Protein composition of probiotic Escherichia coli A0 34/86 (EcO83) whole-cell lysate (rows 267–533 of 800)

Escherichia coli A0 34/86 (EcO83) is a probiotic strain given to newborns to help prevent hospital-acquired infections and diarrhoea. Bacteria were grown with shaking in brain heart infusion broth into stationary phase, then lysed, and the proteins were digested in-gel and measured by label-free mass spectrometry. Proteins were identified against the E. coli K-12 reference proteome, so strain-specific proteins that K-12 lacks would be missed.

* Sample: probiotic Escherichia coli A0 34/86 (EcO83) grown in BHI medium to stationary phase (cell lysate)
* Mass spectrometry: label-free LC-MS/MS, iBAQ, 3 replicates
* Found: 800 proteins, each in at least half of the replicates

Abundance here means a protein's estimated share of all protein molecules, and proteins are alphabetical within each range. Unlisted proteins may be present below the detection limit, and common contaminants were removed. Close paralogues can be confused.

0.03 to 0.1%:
* apt
* aroB
* asnS
* atpF
* atpH
* bcp
* clpP
* cspA
* dapB
* degQ
* dnaN
* fabI
* fdx
* glmM
* hpf
* iadA
* leuS
* metQ
* moaC
* nagA
* nagD
* nfsA
* nuoG
* osmE
* pepB
* pflB
* phoA
* prlC
* pyrB
* pyrG
* rbsB
* rcnB
* rnc
* rplC
* rplK
* rplQ
* rpsD
* rpsE
* rpsM
* speA
* sspA
* tolC
* uspG
* ybaB
* ycdX
* ydfG
* yegU
* yjbR

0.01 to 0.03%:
* adhE
* alaS
* aldA
* amn
* astC
* avtA
* azoR
* bglX
* chbB
* chrR
* cpdB
* cpxR
* creA
* cspB
* cysP
* dacA
* darP
* dcp
* dcyD
* def
* deoA
* dhaL
* erpA
* fbaB
* folA
* folE
* folX
* frmB
* fruB
* ftsZ
* fumB
* fur
* gabD
* galM
* galT
* galU
* gcvP
* gcvT
* ggt
* ghrB
* glmS
* glpD
* gnsB
* gpmB
* gstA
* guaC
* hdeB
* hemE
* hflC
* hisB
* hisG
* hslU
* htpG
* hxpB
* hybD
* ibaG
* ilvD
* ispG
* katG
* kduI
* leuB
* lolA
* lptE
* macA
* maeA
* manA
* manX
* mglB
* minD
* mlaD
* msrA
* msrB
* mtlD
* nadE
* narL
* nikA
* nlpD
* nlpE
* nusG
* oppA
* orn
* pal
* panB
* pckA
* pdxB
* pdxJ
* pepN
* pepP
* pheS
* phoP
* pliG
* pmbA
* ppiA
* ppiD
* prmB
* proX
* pspA
* pta
* ptsG
* purU
* queD
* rdgC
* ribD
* rplD
* rplE
* rplN
* rplS
* rplV
* rpmE
* rpsB
* rpsK
* rpsL
* sbp
* sdaA
* sdhA
* secD
* seqA
* sodC
* speB
* sthA
* tdcF
* tdk
* tesA
* thiB
* tktB
* tmaR
* topA
* treC
* ugpB
* uvrA
* uxuA
* uxuB
* yahK
* yajC
* ybaY
* ybiB
* ybjQ
* ycaC
* yccX/hypF
* yceD
* yceI
* yceM
* ychF
* yciN
* ycjY
* ydeQ
* ydgA
* ydhF
* yebC
* yebY
* yeeN
* yehZ
* yeiP
* yfeX
* yghA
* yhbY
* yhhX
* yiaF
* yidR
* yihD
* yjdC
* ymgD
* yncE
* yqjC
* yrdA

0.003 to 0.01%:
* acrA
* acuI
* argS
* aroD
* bamB
* btuE
* corA
* cueO
* cydA
* dcrB
* dsbC
* ettA
* fepA
* gabT
* glmU
* gltI
* gshB
* hisS
* ilvC
* iscS
* ispD
* lysS
* maeB
* moaE
* mreB
* murA
* nadC
* nagB
* nuoB
* pheT
* pncC
* prfA
* rbfA
* rihA
* rpmD
* rpsU
* selA
* speE
* spy
* sseA
* thrS
* tyrB
* ybcL
* ybiS
* yceH
* ycgL
* yciA
* ydcL
* yfcZ
* ygeR
* yhdE
* yhjJ
* yqhD
* zur